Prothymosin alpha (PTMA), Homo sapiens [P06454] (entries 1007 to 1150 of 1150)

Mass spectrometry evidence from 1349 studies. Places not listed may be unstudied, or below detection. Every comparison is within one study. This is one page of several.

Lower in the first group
* FAM134A/B/C and TEX264 quadruple knockout vs wild type, in day-12 induced neurons derived from human H9 embryonic stem cells: 1.5× (n=3)
* FAM134A/B/C, TEX264 and CCPG1 quintuple knockout vs wild type, in day-12 induced neurons derived from human H9 embryonic stem cells: 1.7× (n=3)
* ATG12 knockout vs wild type, in day-12 induced neurons derived from human H9 embryonic stem cells: 2.5× (n=3)
* day 40 neurons vs undifferentiated iPSCs, in human iPSC-derived NGN2-induced glial-free excitatory neurons (igNeurons) differentiated from iPSCs: 5.2× (n=3)
* day 7 of neuronal induction vs undifferentiated iPSCs, in human iPSC-derived cells carrying doxycycline-inducible NGN2, cultured feeder-free: 2.3× (n=3)
* day 14 of neuronal induction vs undifferentiated iPSCs, in human iPSC-derived cells carrying doxycycline-inducible NGN2, cultured feeder-free: 3.2× (n=3)
* day 60 vs day 5 of maturation, cTnC D65A mutant, in human iPSC-derived cardiomyocytes: 5.1× (n=3)
* passage 0 vs day 17 of differentiation, in human induced pluripotent stem cells differentiated into keratinocytes in culture: 2× (n=5)
* LPS (100 ng/ml, 24 h) vs untreated, in human iPSC-derived microglia from healthy control lines: 3.2× (n=2, technical repeats)
* day 5 vs day 0 of doxycycline-induced NGN3 differentiation, in human NGN3-inducible iPSC-derived neurons (NGN3m line) differentiated in culture: 2.3× (n=3)
* day 5 vs day 3 of doxycycline-induced NGN3 differentiation, in human NGN3-inducible iPSC-derived neurons (NGN3m line) differentiated in culture: 3× (n=3)
* HSV-1 (MOI 1, 5 days) vs mock infection, in human iPSC-derived (KOLF2.1J) neurons differentiated for 21 days: quantified only in mock 5 d (n=3)
* day 7 of differentiation vs day 0 iPSCs, in human Ff-I01 iPSCs differentiated into hepatocyte-like cells in 2D culture: 1.7× (n=3)
* day 9 of differentiation vs day 0 iPSCs, in human Ff-I01 iPSCs differentiated into hepatocyte-like cells in 2D culture: 2.3× (n=3)
* day 11 of differentiation vs day 0 iPSCs, in human Ff-I01 iPSCs differentiated into hepatocyte-like cells in 2D culture: 2.4× (n=3)
* day 13 of differentiation vs day 0 iPSCs, in human Ff-I01 iPSCs differentiated into hepatocyte-like cells in 2D culture: 3.6× (n=3); this study has 2 more such comparisons
* apical-out suspension culture vs Matrigel culture, both in differentiation medium for 6 days, in human jejunal enteroids derived from adult stem cells: 1.7× (n=4)
* pitavastatin (24 h) vs DMSO, in human K029A melanoma cells: 1.3× (n=3)
* ATP6V1E1 knockdown vs non-targeting control, in lysosomes isolated by Lyso-IP from human K562 CRISPRi cells (total lysosomal extract): 2.7× (n=3)
* triciribine (24 h) vs DMSO (24 h), in human KASUMI-10 acute lymphoblastic leukemia cells: 1.3× (n=4)
* differentiation day 2 (48 h) vs proliferating myoblasts (day -1), in immortalized human KM155C25 skeletal muscle satellite cells: 1.3× (n=3)
* differentiation day 3 (72 h) vs proliferating myoblasts (day -1), in immortalized human KM155C25 skeletal muscle satellite cells: 1.6× (n=3)
* differentiation day 4 (96 h) vs proliferating myoblasts (day -1), in immortalized human KM155C25 skeletal muscle satellite cells: 2.1× (n=3)
* 10 nM R1881 vs ethanol vehicle, in human LNCaP cells grown in charcoal-stripped serum medium: 1.8× (n=3)
* fibrotic uninvolved airways vs non-fibrotic control airways, in airway cells laser-microdissected from human lung tissue sections: quantified only in Non-fibrotic (n=6)
* fibrotic honeycomb airways vs non-fibrotic control airways, in airway cells laser-microdissected from human lung tissue sections: quantified only in Non-fibrotic (n=6)
* M1 macrophages vs monocytes, in monocyte-derived myeloid cells from healthy human blood donors vs monocytes from healthy human blood donors: 3.2× (n=3)
* M2 macrophages vs monocytes, in monocyte-derived myeloid cells from healthy human blood donors vs monocytes from healthy human blood donors: 2.9× (n=3)
* TGF-β1 (10 days) vs untreated, in human MCF10A cells: 1.5× (n=2)
* co-culture with MDA-MB-231 cells (24 h, Transwell) vs culture alone, in human MCF7 breast cancer cells: 1.3× (n=3)
* miR-200c knockout vs wild type, both treated with 5 µM doxorubicin for 6 h, in human MCF7 breast cancer cells: 2.2× (n=3)
* fixed for 24 h (0.3) vs fresh, in single human MDA cells: 2.1× (n=19)
* fixed for 24 h (1) vs fresh, in single human MDA cells: 4× (n=19)
* CD44 siRNA knockdown vs control, in human MDA-MB-231 breast cancer cells: 1.3× (n=3)
* palbociclib (7 days) vs DMSO, in serum-containing medium, in human MDA-MB-231 breast cancer cells: 3.4× (n=2)
* palbociclib (7 days) vs DMSO, serum-free medium for the last 24 h, in human MDA-MB-231 breast cancer cells: 2.6× (n=3)
* TR-57 (150 nM, 48 h) vs DMSO vehicle, in human MDA-MB-231 triple-negative breast cancer cells: 1.7× (n=11)
* CPYPP (10 µM, 24 h) vs untreated, in human MDA-MB-435 cells: 1.6× (n=2)
* CD44 siRNA knockdown vs control, in human MDA-MB-468 breast cancer cells: 1.4× (n=3)
* JPH203 vs untreated, in human MIA PaCa-2 pancreatic cancer cells: 1.7× (n=3)
* 100 nM crenolanib vs DMSO control, in human MOLM-14 acute myeloid leukemia cells: 2.4× (n=3)
* differentiation time point 10 vs time point 1, in human iPSC-derived patterned motor neurons: 5.4× (n=2)
* IGF1 supplementation vs none, day 5 of differentiation, in primary human myotubes differentiated in culture from skeletal muscle myoblasts in serum-free medium: 1.7× (n=4)
* day 10 vs day 1 of differentiation, without IGF1, in primary human myotubes differentiated in culture from skeletal muscle myoblasts in serum-free medium: 2.1× (n=4)
* day 10 vs day 1 of differentiation, with IGF1, in primary human myotubes differentiated in culture from skeletal muscle myoblasts in serum-free medium: 3.4× (n=4)
* ONECUT2 induction with doxycycline vs uninduced, in human NCI-H510 small cell lung cancer cells with doxycycline-inducible ONECUT2: 1.5× (n=4)
* day 21 neural stem cells vs day 0 iPSCs, in 3D neural stem cell spheroids derived from human SBAD2 iPSCs by neural induction vs human SBAD2 induced pluripotent stem cells: 1.7× (n=5)
* HPV8-E7 wild type vs empty vector, in culture supernatant of human N/TERT keratinocytes grown on fibronectin: 1.8× (n=6)
* doxycycline-induced CDS2 knockout vs DMSO vehicle, in human OMM2.5 uveal melanoma cells expressing Cas9 with a doxycycline-inducible CDS2 sgRNA: 1.7× (n=3)
* PRLX-93936 (500 nM, 10 h) vs DMSO, in human PANC-1 pancreatic cancer cells: 2× (n=3)
* long-term zinc treatment vs untreated, in human PC-3 prostate cancer cells: 1.8× (n=3)
* erythrocytes vs circulating reticulocytes, in human erythrocytes isolated from peripheral blood vs human circulating reticulocytes isolated from peripheral blood: 110× (n=4)
* day 3 vs day 0 of neuronal induction, 2D culture, in human ReNcell neural stem cells differentiated into neurons: 1.4× (n=2)
* day 8 vs day 0 of neuronal induction, 2D culture, in human ReNcell neural stem cells differentiated into neurons: 2× (n=2)
* day 18 vs day 0 of neuronal induction, 2D culture, in human ReNcell neural stem cells differentiated into neurons: 2× (n=2)
* day 18 vs day 0 of neuronal induction, 3D culture, in human ReNcell neural stem cells differentiated into neurons: 2.2× (n=2)
* palbociclib 6 days vs 2 days, in human RPE1 cells arrested in G1 with palbociclib: 2.5× (n=3)
* palbociclib alone (enlarged) vs palbociclib plus Torin1 for 6 days, in human RPE1 cells arrested in G1 with palbociclib: 1.5× (n=3)
* enlarged cells vs contact-inhibited cells, both in palbociclib for 6 days, in human RPE1 cells arrested in G1 with palbociclib: 1.8× (n=3)
* FT671 vs DMSO, undifferentiated, in human SH-SY5Y neuroblastoma cells: 1.9× (n=3)
* differentiation for 10 days vs undifferentiated, wild type, in human SH-SY5Y neuroblastoma cells: 2.3× (n=3)
* 2 days after wounding vs 1 day after wounding, in full-thickness skin biopsies from leg wounds of healthy older adults: 3.2× (n=14)
* 7 days after wounding vs 1 day after wounding, in full-thickness skin biopsies from leg wounds of healthy older adults: 2.8× (n=14)
* periprosthetic joint infection vs non-infectious arthroplasty failure, in sonicate fluid from arthroplasty components removed at revision surgery from people: 1.7× (n=24)
* oxaliplatin vs untreated, both with scramble siRNA, in human SW620 colorectal cancer cells: 2.4× (n=3)
* oxaliplatin vs untreated, both with OGT knockdown, in human SW620 colorectal cancer cells: 1.6× (n=3)
* day 60 vs day 40, in intact dorsal forebrain-enriched telencephalic organoids grown from human H9 embryonic stem cells: 1.4× (n=3)
* day 90 vs day 60, in intact dorsal forebrain-enriched telencephalic organoids grown from human H9 embryonic stem cells: 1.4× (n=3)
* Sertoli cell only syndrome vs obstructive azoospermia with normal spermatogenesis, in formalin-fixed paraffin-embedded testis biopsies from men with azoospermia: 2.5× (n=9)
* Semliki Forest virus infection vs mock, in human THP-1 cells: 1.6× (n=4)
* TNF plus cycloheximide (4 h) vs before treatment, in culture supernatant of human THP-1 cells: 2.2× (n=4)
* TNF plus cycloheximide (24 h) vs before treatment, in culture supernatant of human THP-1 cells: 7.5× (n=4)
* MVA infection (12 h) vs mock-infected (12 h), in PMA-differentiated human THP-1 macrophages: 1.3× (n=2)
* M1 polarisation (IFN-γ and LPS) vs unpolarised M0, in serum-free conditioned medium from PMA-differentiated human THP-1 macrophages: quantified only in M0 (n=3)
* 2-bromopalmitate vs DMSO vehicle, in PMA-differentiated human THP-1 macrophages stimulated with LPS and IFNγ for 3 h: 4.9× (n=3)
* PMA-differentiated M0 macrophages vs undifferentiated THP-1 monocytes, in PMA-differentiated human THP-1 macrophages vs human THP-1 cells: 2.8× (n=3)
* prostratin vs untreated, in human U1 promonocytic cells latently infected with HIV-1: 1.3× (n=3)
* DON vs untreated, in human U1 promonocytic cells latently infected with HIV-1: 2.4× (n=3)
* DON plus prostratin vs untreated, in human U1 promonocytic cells latently infected with HIV-1: 2.5× (n=3)
* TNF plus Smac mimetic plus IDN-6556 (3 h) vs untreated, in culture supernatant of human U937 cells: 4.2× (n=4)
* DON vs untreated, in human U937 promonocytic cells: 2.5× (n=3)
* DON plus prostratin vs untreated, in human U937 promonocytic cells: 2.5× (n=3)
* CKD stage 3 vs healthy controls, in urine of adult people: 5.9× (n=6)
* aging vs control, in human WI-38 fibroblast cells: 7.5×

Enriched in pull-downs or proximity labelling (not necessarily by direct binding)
* RP11-433J24.5 microprotein pull-down vs FLAG control, in anti-FLAG pull-downs from human cells expressing FLAG-tagged constructs: quantified only in RP11-433J24.5 bait (n=3)
* PP1alpha pull-down vs GFP alone, in Strep-Tactin pull-downs from human HEK293 Flp-In T-REx cells stably expressing Strep-HA tagged bait proteins: 3.6× (n=3)
* EHMT2-BirA*Flag pull-down vs BirA*Flag alone, in streptavidin pull-downs from human HEK293 cells: 14× (n=3)
* RPL28-9xFLAG pull-down vs parental HEK293T pull-down, in anti-FLAG pull-downs from human HEK293T cells: 6.3× (n=4)
* NDP52 IP vs control IP, both irradiated, in human Group 3 medulloblastoma cells: 3.6× (n=3)
* C/EBPα p30-BirA vs BirA alone, in neutravidin pull-downs of biotinylated proteins from human NB4 cells expressing BirA ligase: 7.2× (n=4)

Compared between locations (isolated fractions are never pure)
* primary adipocytes vs stromal vascular fraction, in Homo sapiens: 7.6× lower (n=7)
* density fraction 4 (endo-lysosomal-enriched EVs) vs fraction 1 (plasma membrane-enriched EVs), in extracellular vesicles isolated by density gradient from postmortem brain tissue of individuals with Alzheimer's disease: 3.1× lower (n=8)
* density fraction 8 vs fraction 1, in extracellular vesicles isolated by density gradient from postmortem brain tissue of individuals with Alzheimer's disease: 9.4× lower (n=5)
* immune-enriched vs tumor-enriched cellular neighborhood, in archival FFPE triple-negative breast cancer tissue, laser-microdissected cellular neighborhoods: 2× lower (n=4)
* CAF secretome vs colorectal cancer cell secretome, in Homo sapiens culture medium: 3.6× lower (n=9)
* MAIT cells vs non-MAIT CD8+ T cells, in FACS-sorted T cell populations from peripheral blood of healthy adult volunteers: 1.7× lower (n=3)
* nucleus vs cytosol, resting cells, in Homo sapiens CD4+ T cells: 4.7× lower (n=3)
* membrane/organelle fraction vs cytosol, resting cells, in Homo sapiens CD4+ T cells: 3.1× lower (n=3)
* nucleus vs cytoplasm in mock-infected cells, in Homo sapiens cultured cells: 4.9× lower (n=4)
* cultured fibroblasts vs cultured keratinocytes, in Homo sapiens: 6.7× lower (n=5)
* supermeres vs extracellular vesicle pellet, 2D culture, in conditioned medium of human DiFi colorectal cancer cells: quantified only in Supermere 2D (n=3)
* embryonic stem cells vs foreskin fibroblasts, in Homo sapiens: 11× higher (n=3)
* fibroblasts vs embryonic stem cells, in Homo sapiens: 1.8× lower (n=3)
* foreskin fibroblasts vs H9 embryonic stem cells, in Homo sapiens: 1.8× lower (n=3)
* foreskin fibroblasts vs HS980 embryonic stem cells, in Homo sapiens: 1.9× lower (n=3)
* nuclear vs cytoplasmic fraction, mock-infected, in Homo sapiens foreskin fibroblasts: 14× lower (n=3)
* yellow vs red HAVOC partition, in FFPE IDH-wild-type glioblastoma tissue sections: 1.9× lower (n=3)
* HBMEC/ciB vs hCMEC/D3 plasma membrane, in Homo sapiens plasma membrane: 2.2× higher (n=3)
* plasma membrane vs crude membrane in hCMEC/D3 cells, in Homo sapiens hCMEC/D3 cells: 1.6× lower (n=3)
* nuclear fraction vs cytoplasmic fraction, in Homo sapiens HEK293F cells: 22× lower (n=4)
* microsomes vs cell lysate, in human HEK293T cells expressing cleavable epitope-tagged REEP5: 1.9× lower (n=3)
* HepG2 cells vs PH5CH hepatocytes, in Homo sapiens: 4.3× lower (n=3)
* HLE cells vs PH5CH hepatocytes, in Homo sapiens: 2.2× lower (n=3)
* CD44-negative GLAST-negative oligodendrocyte-like cells vs CD44-positive GLAST-positive astrocyte-like cells, in sorted cells of the IDH1-mutant astrocytoma-derived line LGG275 after growth factor withdrawal: 3.4× higher (n=3)
* liver sinusoidal endothelial cells vs hepatocytes, in Homo sapiens: 3× higher (n=3)
* MCF-7 vs HEK293 cells, in Homo sapiens: 2.7× lower (n=3)
* nucleus vs whole cell input, in human neural stem cells: 3× lower (n=4)
* nucleus vs cytosol, in human neural stem cells: 3.4× lower (n=4)
* islets vs exocrine tissue, non-pregnant, in Homo sapiens: 1.6× lower (n=6)
* red blood cells vs dermal interstitial fluid, in Homo sapiens: 4.8× lower (n=5)
* SCC-25 cells vs HSC-6 cells, in Homo sapiens: 1.8× higher (n=3)
* skull vs vertebra, in Homo sapiens: 3.3× lower (n=15)
* U-937 cells vs Jurkat cells, in Homo sapiens: 2× lower (n=3, technical repeats)

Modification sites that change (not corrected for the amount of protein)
* K103 acetylation (P06454): MS-275 (3 µM, 24 h) vs untreated, in human HAP1 cells: 1.4× lower (n=3)
* S10 phosphorylation (P06454): 10% serum (10 min) vs untreated, in human cardiac myocytes (HCM) in culture: 220× lower (n=4)
* S2 phosphorylation (P06454): 10% serum (10 min) vs untreated, in human DLD-1 cells: 2.2× lower (n=4)
* S2 phosphorylation (P06454): cardiac progenitor cell EVs (30 min) vs PBS, in human HMEC-1 microvascular endothelial cells: 1.5× higher (n=3)
* S2 phosphorylation (P06454): calcium ionophore-derived EVs (30 min) vs PBS, in human HMEC-1 microvascular endothelial cells: 3× higher (n=3)
* S2 phosphorylation (P06454): DYRK1A(WT)-SFB overexpression vs parental, in human RPE-1 retinal pigment epithelial cells: 2.6× lower (n=4)
* S2 phosphorylation (P06454): kinase-dead DYRK1A(K188R)-SFB vs wild-type DYRK1A-SFB overexpression, in human RPE-1 retinal pigment epithelial cells: 2.5× higher (n=4)
* S2 phosphorylation (P06454): ionizing irradiation vs untreated, urea lysis, in human U2OS osteosarcoma cells: 1.7× higher (n=3)
* S9 phosphorylation (P06454): calcium ionophore-derived EVs (30 min) vs PBS, in human HMEC-1 microvascular endothelial cells: 3.1× higher (n=3)
* S9 phosphorylation (P06454): cisplatin for 24 h vs untreated, V5-CT45 cells, in human OVCAR5 ovarian cancer cells: 1.5× lower (n=4)
* S9 phosphorylation (P06454): USP7 inhibitor (2 h) vs untreated, in human retinal pigment epithelial cells: 1.5× higher (n=3)
* S9 phosphorylation (P06454): USP7 inhibitor (4 h) vs untreated, in human retinal pigment epithelial cells: 1.4× higher (n=2)
* S9 phosphorylation (P06454): okadaic acid vs untreated, in human retinal pigment epithelial cells: 2.5× higher (n=3)
* S9 phosphorylation (P06454): DYRK1A(WT)-SFB overexpression vs parental, in human RPE-1 retinal pigment epithelial cells: 3.5× lower (n=4)
* S9 phosphorylation (P06454): kinase-dead DYRK1A(K188R)-SFB vs wild-type DYRK1A-SFB overexpression, in human RPE-1 retinal pigment epithelial cells: 3.5× higher (n=4)
* T107 phosphorylation (P06454): USP7 inhibitor (2 h) vs untreated, in human retinal pigment epithelial cells: 1.4× lower (n=3)
* T107 phosphorylation (P06454): USP7 inhibitor (4 h) vs untreated, in human retinal pigment epithelial cells: 2.9× lower (n=2)
* T107 phosphorylation (P06454): okadaic acid vs untreated, in human retinal pigment epithelial cells: 2.5× lower (n=3)
* T8 phosphorylation (P06454): lapatinib (24 h) vs DMSO, in human OE19 oesophageal adenocarcinoma cells: 1.9× higher (n=3)
* T8 phosphorylation (P06454): okadaic acid vs untreated, in human retinal pigment epithelial cells: 1.7× higher (n=3)
* T8 phosphorylation (P06454): additional 10% serum (10 min) vs untreated, in human SU-DHL-4 cells: 510× higher (n=4)